**ABCG1 (ATP-binding cassette sub-family G member 1) in Homo sapiens [P45844]**

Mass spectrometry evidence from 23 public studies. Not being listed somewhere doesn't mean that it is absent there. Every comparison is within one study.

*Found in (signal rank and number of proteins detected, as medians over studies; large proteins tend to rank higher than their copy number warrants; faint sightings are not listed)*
hCMEC/D3 cells [no. 1500 of 3200 (1 study)]
SiHa cells (Homo sapiens with Human papillomavirus type 16) [no. 2600 of 3900 (1 study)]
Jurkat cells [no. 3900 of 7500 (1 study)]
iPSC-derived dopaminergic neurons [no. 4300 of 8800 (1 study)]
hepatic stellate cells [no. 3900 of 6400 (1 study)]
HUVEC [no. 4100 of 6000 (1 study)]
organotypic epidermis [no. 4400 of 6700 (1 study)]
iPSC-derived macrophages [no. 5200 of 9100 (1 study)]
PSN1 cells [no. 5300 of 8900 (1 study)]
microglia [no. 4900 of 7200 (1 study)]
HMy2.C1R cells [no. 5300 of 7700 (1 study)]
mammary xenograft tumor (Homo sapiens with Mus musculus) [no. 5400 of 8100 (1 study)]
MCF7 cells [no. 6000 of 8900 (1 study)]
iPSC-derived cardiomyocytes [no. 6700 of 11000 (1 study)]

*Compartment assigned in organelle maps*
plasma membrane [U2OS cells]

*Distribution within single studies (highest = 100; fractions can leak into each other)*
MOLT-4 cells 100, RPMI-8402 cells 90, BE-13 cells 72, NALM-6 cells 71, down to MHH-CALL-2 cells 8

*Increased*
human KOLF2.1J iPSCs differentiated into neurons in culture; day 14 of neuronal differentiation vs undifferentiated iPSCs: 140× (n=5)
human KOLF2.1J iPSCs differentiated into neurons in culture; day 21 of neuronal differentiation vs undifferentiated iPSCs: 130× (n=5)
human KOLF2.1J iPSCs differentiated into neurons in culture; day 28 of neuronal differentiation vs undifferentiated iPSCs: 130× (n=5)
human MCF7 breast cancer cells; long-term estrogen-deprived (LTED) vs parental, both serum-starved and unstimulated: 2× (n=3)
human MCF7 breast cancer cells; tamoxifen-resistant (TAMR) vs parental, both serum-starved and unstimulated: 3.3× (n=3)
human MCF7 breast cancer cells; long-term estrogen-deprived (LTED) cells in their own estrogen-free medium vs parental cells in normal medium: 3.8× (n=3)
human MCF7 breast cancer cells; tamoxifen-resistant (TAMR) cells with 4-hydroxytamoxifen vs parental cells in normal medium: 4× (n=3)
human MCF7 breast cancer cells; long-term estrogen deprivation vs parental regular medium: 4.3× (n=3)
human OCI-Ly18 diffuse large B cell lymphoma cells; EZH2 inhibitor vs DMSO: 3.1× (n=4)
human OCI-Ly18 diffuse large B cell lymphoma cells; DOT1L inhibitor plus EZH2 inhibitor vs DMSO: 3× (n=4)
human OCI-Ly7 diffuse large B cell lymphoma cells; EZH2 inhibitor vs DMSO: 2.2× (n=4)
human PC3 cells; compound T (48 h) vs DMSO: 2.6× (n=3)
in vitro differentiated human SGBS adipocytes; rosiglitazone vs DMSO (8 days): 2.9× (n=3)
in vitro differentiated human SGBS adipocytes; 10 µM TBBPS vs DMSO (8 days): 2.9× (n=4)
in vitro differentiated human SGBS adipocytes; 10 µM TCBPS vs DMSO (8 days): 2.6× (n=4)

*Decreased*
human LNCaP cells; compound T (48 h) vs DMSO: 1.7× (n=3)
in vitro differentiated human SGBS adipocytes; 10 µM TBBPA vs DMSO (4 days): quantified only in DMSO 4 days (n=4)
in vitro differentiated human SGBS adipocytes; 10 µM TCBPA vs DMSO (4 days): quantified only in DMSO 4 days (n=4)
human SU-DHL-6 diffuse large B cell lymphoma cells; EZH2 inhibitor vs DMSO: 2.1× (n=4)
human SU-DHL-6 diffuse large B cell lymphoma cells; DOT1L inhibitor plus EZH2 inhibitor vs DMSO: 2.1× (n=4)

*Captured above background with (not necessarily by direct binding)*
anti-Cav-1 pull-downs from human XG-21 myeloma cells vs anti-IgG isotype control pull-downs from human XG-21 myeloma cells; Cav-1 pull-down vs IgG isotype control pull-down: quantified only in Cav-1 IP (n=5)